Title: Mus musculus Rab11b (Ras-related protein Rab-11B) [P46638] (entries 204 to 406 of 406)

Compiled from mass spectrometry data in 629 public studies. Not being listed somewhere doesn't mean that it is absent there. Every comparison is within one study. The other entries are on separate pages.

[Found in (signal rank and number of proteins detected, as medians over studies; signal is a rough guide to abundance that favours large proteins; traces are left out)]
• primary hepatocytes  no. 740 of 4900 (2 studies, 730 to 750)
• soleus muscle  no. 540 of 2500 (6 studies, 450 to 680)
• skeletal muscle  no. 650 of 3600 (11 studies, middle half 500 to 720)
• Th2 cells  no. 940 of 7200 (1 study)
• Hepa 1-6 cells  no. 870 of 6100 (2 studies, 430 to 1300)
• liver  no. 790 of 5000 (70 studies, middle half 630 to 1100)
• ileum (Mus musculus with Schistosoma mansoni)  no. 370 of 1100 (1 study)
• 3T3-L1 adipocytes  no. 530 of 2200 (1 study)
• hematopoietic stem cells  no. 440 of 1500 (3 studies, 110 to 580)
• lung adenocarcinoma cells  no. 850 of 5500 (1 study)
• ML-1 cells  no. 960 of 7000 (1 study)
• hepatocytes  no. 740 of 3900 (5 studies, 210 to 990)
• tendon  no. 640 of 3000 (2 studies, 270 to 1000)
• cardiomyocytes  no. 740 of 3900 (2 studies, 260 to 1200)
• triceps brachii muscle  no. 540 of 2000 (1 study)
• quadriceps muscle  no. 790 of 4200 (2 studies, 770 to 810)
• dorsal root ganglion macrophages  no. 530 of 1900 (1 study)
• muscle  no. 730 of 3500 (2 studies, 540 to 910)
• muscle stem cells  no. 950 of 5900 (2 studies, 460 to 1400)
• tibialis anterior muscle  no. 550 of 2000 (3 studies, 500 to 570)
• TtT/GF cells  no. 550 of 2000 (1 study)
• gastrocnemius muscle  no. 690 of 3100 (6 studies, 430 to 1200)
• Th17 cells  no. 850 of 4600 (2 studies, 400 to 1300)
• LSK hematopoietic stem and progenitor cells  no. 490 of 1500 (1 study)
• ascites  no. 480 of 1500 (2 studies, 400 to 570)
• lineage-negative bone marrow cells  no. 800 of 4000 (1 study)
• B cells  no. 1100 of 6800 (2 studies, 270 to 1900)
• monocytic MDSCs  no. 560 of 1900 (1 study)
• alveolar type 2 cells  no. 810 of 3700 (1 study)
• macrophages  no. 1000 of 5500 (2 studies, 830 to 1200)
• LLC cells  no. 1000 of 5500 (1 study)
• flexor digitorum brevis muscle  no. 600 of 1700 (1 study)
• colon epithelial cells  no. 1100 of 4700 (4 studies, 190 to 4000)
• extensor digitorum longus muscle  no. 640 of 1600 (1 study)
• reticulocytes  no. 720 of 2000 (1 study)
• jejunum  no. 1100 of 4500 (4 studies, 370 to 1500)
• cerebrospinal fluid  no. 720 of 1900 (3 studies, 690 to 1300)
• frontal cortex  no. 1200 of 5400 (2 studies, 1100 to 1300)
• heart left ventricle  no. 1200 of 5000 (3 studies, 700 to 2800)
• retinal progenitor cells  no. 1200 of 4700 (1 study)
• muscle satellite cells  no. 940 of 2700 (1 study)
• hepatocellular carcinoma tumor  no. 620 of 1100 (1 study)
• bronchoalveolar lavage fluid  no. 810 of 1900 (2 studies, 540 to 1100)
• Pfa1 embryonic fibroblasts  no. 850 of 1900 (1 study)
• cecal contents (microbial community with Mus musculus)  no. 840 of 1800 (1 study)
• blood plasma  no. 760 of 1400 (3 studies, 460 to 940)
• lacrimal gland  no. 790 of 1500 (1 study)
• rod photoreceptors  no. 670 of 1100 (1 study)
• CLU177 cells  no. 1600 of 4100 (1 study)
• kidney (Mus musculus with Mouse kidney parvovirus)  no. 1100 of 2100 (1 study)
• cortical neurons (Mus musculus with West Nile virus)  no. 1800 of 4800 (1 study)
• kidney cortex  no. 1100 of 1700 (1 study)
• Neuro-2a cells  no. 2000 of 5200 (2 studies, 390 to 3600)
• cardiac endothelial cells  no. 1300 of 2100 (1 study)
• prefrontal cortex  no. 2100 of 5500 (2 studies, 310 to 3900)
• mammary xenograft tumor (Homo sapiens with Mus musculus)  no. 4200 of 8100 (1 study)
• cancer-associated fibroblasts  no. 3800 of 5500 (1 study)

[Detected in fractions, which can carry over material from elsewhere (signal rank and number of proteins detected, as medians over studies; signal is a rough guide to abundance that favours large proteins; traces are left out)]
• bone marrow, membranes  no. 120 of 8500 (1 study)
• splenic dendritic cells, plasma membrane  no. 54 of 1400 (1 study)
• splenic dendritic cells, intracellular compartment  no. 93 of 1500 (1 study)
• T-cell blasts, exosomes  no. 160 of 3100 (1 study)
• GT1-7 cells, light organelle pellet  no. 170 of 3500 (1 study)
• T-cell blasts, T-cell immunological synaptosomes  no. 170 of 3300 (1 study)
• cerebral cortex, cytosol  no. 280 of 8200 (1 study)
• C2C12 cells, cytoplasm  no. 250 of 6900 (1 study)
• blood serum, LDL  no. 64 of 400 (1 study)
• hippocampus, cytosol  no. 290 of 7800 (1 study)
• dermal microvascular endothelial cells, extracellular vesicles  no. 200 of 3300 (1 study)
• GT1-7 cells, mitochondria  no. 230 of 3400 (1 study)
• blood serum, chylomicrons  no. 72 of 320 (1 study)
• embryonic fibroblasts, membranes  no. 260 of 3700 (1 study)
• heart, membranes  no. 220 of 2700 (1 study)
• B16-F10 cells, extracellular vesicles  no. 160 of 1300 (1 study)
• inferior colliculus, synaptosome-enriched P2 fraction  no. 320 of 4700 (1 study)
• cytotoxic T cells, extracellular vesicles  no. 160 of 1100 (2 studies, 140 to 170)
• hippocampus, autophagic vesicles  no. 210 of 1800 (1 study)
• brain endothelial cells, extracellular vesicles  no. 350 of 4900 (1 study)
• cortical cultures, culture medium  no. 250 of 2500 (1 study)
• hippocampus, synaptosomes  no. 340 of 4800 (5 studies, 190 to 780)
• retina, membranes  no. 260 of 2600 (2 studies, 230 to 290)
• J774 macrophages, light membranes  no. 300 of 3100 (1 study)
• lung, extracellular vesicles  no. 280 of 2600 (1 study)
• cortical cultures, culture medium (Mus musculus with Human alphaherpesvirus 1)  no. 280 of 2600 (1 study)
• striatum synaptosomes, synaptosomes  no. 280 of 2500 (1 study)
• cultured cancer cell lines, extracellular vesicles  no. 210 of 1400 (1 study)
• K7M2 cells, extracellular vesicles  no. 150 of 700 (1 study)
• brain, synaptic vesicles  no. 330 of 3100 (1 study)
• kidney, extracted fraction  no. 290 of 2300 (1 study)
• bone marrow neutrophils, neutrophil extracellular traps  no. 410 of 4600 (1 study)
• kidney, nuclear extract  no. 510 of 7200 (1 study)
• brown adipose tissue, mitochondria  no. 400 of 4300 (1 study)
• 4T1 cells, microvesicles  no. 130 of 460 (1 study)
• brain, extracellular vesicles  no. 390 of 3700 (1 study)
• intestinal organoids, mitochondria  no. 330 of 2700 (1 study)
• lung, nuclear extract  no. 550 of 7400 (1 study)
• Neuro-2a cells, soluble fraction  no. 230 of 1300 (1 study)
• HCA1 hepatocellular carcinoma cells, extracellular vesicles  no. 160 of 560 (1 study)
• tail tendon, soluble fraction  no. 340 of 2600 (1 study)
• cerebral cortex, synaptosomes  no. 530 of 6400 (2 studies, 360 to 710)
• Melan-A cells, extracellular vesicles  no. 190 of 830 (1 study)
• bone marrow neutrophils, neutrophil extracellular traps (Mus musculus with SFTS virus)  no. 440 of 4200 (1 study)
• cerebral cortex, synaptic fraction  no. 280 of 1700 (1 study)
• synaptosomes  no. 380 of 3000 (1 study)
• skeletal muscle, soluble fraction  no. 400 of 3100 (1 study)
• urinary bladder, integral membranes  no. 310 of 1800 (1 study)
• testis, 80S ribosomes  no. 270 of 1400 (1 study)
• cortical neurons, membranes  no. 330 of 1900 (1 study)
• brain and spinal cord, myelin  no. 500 of 4400 (1 study)
• prefrontal cortex, synaptic membranes  no. 420 of 3100 (1 study)
• striatum, synaptosomes  no. 670 of 7800 (1 study)
• retina outer nuclear layer, outer nuclear layer  no. 430 of 3200 (1 study)
• bone marrow-derived dendritic cells, phagosomes  no. 360 of 2300 (1 study)
• cerebellum, synaptic membranes  no. 420 of 3000 (1 study)
• pancreas, soluble fraction  no. 490 of 4000 (1 study)
• brain, membranes  no. 500 of 4000 (2 studies, 290 to 700)
• liver, post-nuclear supernatant  no. 490 of 3800 (1 study)
• heart, mitochondria  no. 270 of 1100 (2 studies, 250 to 280)
• liver, cytoplasm  no. 670 of 6600 (1 study)
• hippocampus, synaptic membranes  no. 440 of 2900 (1 study)
• cerebral cortex, synaptoneurosomes  no. 760 of 8600 (1 study)
• retina photoreceptor segments, photoreceptor segments  no. 470 of 3000 (1 study)
• gonadal white adipocytes, culture medium  no. 720 of 6900 (1 study)
• kidney, integral membranes  no. 360 of 1700 (1 study)
• neocortex, polysomes  no. 380 of 2000 (1 study)
• sciatic nerve, myelin  no. 280 of 1000 (1 study)
• brain, myelin  no. 360 of 1600 (1 study)
• heart, integral membranes  no. 300 of 1100 (1 study)
• intestine, integral membranes  no. 410 of 1900 (1 study)
• lung, integral membranes  no. 440 of 2200 (1 study)
• bone marrow, cytoplasm  no. 810 of 7300 (1 study)
• brown adipocytes, mitochondria  no. 540 of 3200 (1 study)
• striatum, synaptic membranes  no. 520 of 3000 (1 study)
• spleen, integral membranes  no. 450 of 2200 (1 study)
• primary hepatocytes, insoluble fraction  no. 450 of 2200 (1 study)
• brain, mitochondria  no. 510 of 2700 (2 studies, 440 to 580)
• neocortex, 80S ribosomes  no. 470 of 2200 (1 study)
• MH-S cells, extracellular vesicles  no. 660 of 4300 (1 study)
• spinal cord, insoluble fraction  no. 630 of 3800 (1 study)
• embryonic fibroblasts, chromatin gradient fraction 4  no. 440 of 1900 (1 study)
• forebrain, integral membranes  no. 460 of 1900 (1 study)
• SCLC cells, extracellular vesicles  no. 500 of 2300 (1 study)
• hippocampus, FACS-sorted mossy fiber synaptosomes  no. 520 of 2400 (1 study)
• MC3T3-E1 cells, matrix vesicles  no. 430 of 1600 (1 study)
• heart, decellularized extracellular matrix  no. 550 of 2600 (1 study)
• kidney, mitochondria  no. 460 of 1600 (1 study)
• liver, membranes  no. 700 of 3500 (1 study)
• brain endothelial cells, culture medium  no. 560 of 2000 (1 study)
• C2C12 cells, nucleus  no. 990 of 5800 (1 study)
• heart left ventricle, soluble fraction  no. 850 of 3800 (1 study)
• cancer-associated fibroblasts, culture medium  no. 810 of 3400 (1 study)
• embryonic stem cells, nucleus  no. 950 of 4200 (1 study)
• liver, nuclear extract  no. 1300 of 6500 (1 study)
• cortical neuron neurites, neurites  no. 1100 of 4500 (1 study)
• brain microvessels, microvascular fragments  no. 1900 of 9100 (1 study)
• cortical neuron soma, soma  no. 1600 of 5800 (1 study)
• embryonic stem cells, chromatin  no. 2000 of 7900 (1 study)

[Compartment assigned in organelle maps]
• plasma membrane (UniProt gives recycling endosome membrane and cytoplasmic vesicle)  cortical neurons
• cytoplasm  liver

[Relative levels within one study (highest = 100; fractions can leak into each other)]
• kidney 100, brain 70, liver 52
• 4-cell embryo 100, MII oocytes 92, late 2-cell embryo 90, late 1-cell embryo 89, down to blastocyst 35
• cultured microglia 100, microglia 70, BV-2 cells 30
• brain 100, kidney 96, liver 54
• lung 100, stomach 96, subcutaneous white adipose tissue 91, brain 82, down to skeletal muscle 23
• retina 100, cone photoreceptors 37, rod photoreceptors 37
• fractions of 4T1 cells: small extracellular vesicles 100, large extracellular vesicles 100, 2800 g pellet 91, blebbisomes 64, down to motile vesicles 25

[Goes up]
• immortalized bone-marrow-derived macrophages from mice | Pam3CSK4 (100 ng/mL, 6 h) vs untreated | 1.5-fold (n=3)
• cytoplasmic fraction of livers from 3-month-old C57BL/6 mice | hepatocyte-specific Atg7 knockout vs control | 1.6-fold
• neocortex lysate of CD-1 mice | E15.5 vs E14 | 1.5-fold (n=3)
• oocytes isolated from mouse ovaries | postnatal day 5 vs day 2 | 1.6-fold (n=6)
• pancreatic islets of female mice | beta-cell Vps41 knockout vs floxed control | 1.5-fold (n=3)
• sorted male germ cells from mouse testis | zygotene vs leptotene spermatocytes | 1.8-fold (n=3)
• sorted male germ cells from mouse testis | early pachytene vs zygotene spermatocytes | 1.6-fold (n=3)

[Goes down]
• blastocysts from C57BL/6J female x PWK/PhJ male mice, cultured in vitro from 8-cell embryos vs full-grown oocytes of C57BL/6J female mice | blastocyst vs full-grown oocyte | 2.7-fold (n=2)
• serum of mice | H. pylori gavage (4 weeks) vs water gavage | 2.7-fold (n=6)
• flow-sorted bone marrow neutrophils of adult mice | Candida albicans infection (5 days) vs PBS injection | 1.8-fold (n=3)
• CD8+ T cells from wild-type mice | CD3/CD28 stimulation for 48 h vs not stimulated, Foxk1 knockout | 1.5-fold (n=4)
• mouse NIH-3T3 fibroblasts | valinomycin with oleic acid vs valinomycin alone | 2.5-fold (n=3)
• tears of adult female mice | corneal abrasion (18 h) vs basal, in Pax6+/+ mice | 1.5-fold (n=5)

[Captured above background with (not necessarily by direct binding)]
• streptavidin pull-downs from sternocleidomastoid muscle of biotin-injected mice | neurofascin-155-TurboID proximity labelling vs no-TurboID control | quantified only in Nfasc-TurboID (n=2)
• streptavidin pull-downs from ventral midbrain of adult mice with APEX2 expressed in dopaminergic neurons | APEX2 labeling vs APEX2-negative control | 7.9-fold (n=4)

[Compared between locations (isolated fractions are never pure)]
• extracellular vesicles from mouse 4T1 breast cancer cells | MoVes vs small EVs | 3.6-fold lower (n=3)
• extracellular vesicles from mouse 4T1 breast cancer cells | MoVes vs large EVs | 4.7-fold lower (n=3)
• Mus musculus | brain capillary fraction vs whole brain lysate | 1.8-fold lower (n=4)
• Mus musculus | isolated brain endothelial cells vs full brain tissue | 2.5-fold higher (n=4)
• laser-capture microdissected regions of mouse small intestine | crypt region (Paneth cell-enriched) vs smooth muscle | 1.6-fold higher (n=3)
• Mus musculus | kidney vs brain | 1.4-fold higher (n=2)
• Mus musculus nuclear extract | kidney vs liver, ZT4 | 3.2-fold higher (n=3)
• Mus musculus nuclear extract | kidney vs liver, ZT7 | 3-fold higher (n=3)
• Mus musculus nuclear extract | kidney vs liver, ZT10 | 2.3-fold higher (n=3)
• Mus musculus | liver vs brain | 1.4-fold lower (n=2)
• Mus musculus | liver vs brain | 1.9-fold lower (n=2)
• Mus musculus nuclear extract | lung vs liver, ZT7 | 5.7-fold higher (n=3)
• Mus musculus nuclear extract | lung vs liver, ZT10 | 2.7-fold higher (n=3)
• myosin-heavy-chain-immunolabeled, laser-microdissected skeletal muscle fibers from soleus and tibialis anterior of wild-type mice | type IIa vs type I fibers | 2-fold higher (n=13)
• Mus musculus T-cell blasts | TIS vs parental cell lysate | 6-fold higher (n=3)
• Mus musculus T-cell blasts | exosomes vs parental cell lysate | 8.3-fold higher (n=3)
• Mus musculus T-cell blasts | TIS vs parental cell lysate | 8.9-fold higher (n=3)
• Mus musculus T-cell blasts | exosomes vs parental cell lysate | 5.6-fold higher (n=3)
• soleus muscle of mice, dissected into parts | tendon vs central muscle | 2.1-fold higher (n=4)

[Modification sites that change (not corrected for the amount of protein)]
• S42 phosphorylation (P46638): quiescent primary lung fibroblasts from mice, grown to confluence in culture | 32 °C vs 37 °C, both in 350 mOsm/l medium | 1.5-fold lower (n=2)
• S78 phosphorylation (P46638): quiescent primary lung fibroblasts from mice, grown to confluence in culture | 32 °C vs 37 °C, both in 350 mOsm/l medium | 1.3-fold lower (n=2)
• T3 phosphorylation (P46638): ULK1/ULK2 double knockout mouse embryonic fibroblasts | HBSS starvation (1 h) vs fed DMEM, in ULK1-re-expressing cells | 2-fold higher (n=5)
• T3 phosphorylation (P46638): ULK1/ULK2 double knockout mouse embryonic fibroblasts | human ULK1 re-expression vs vector control, both starved in HBSS | 4.7-fold higher (n=5)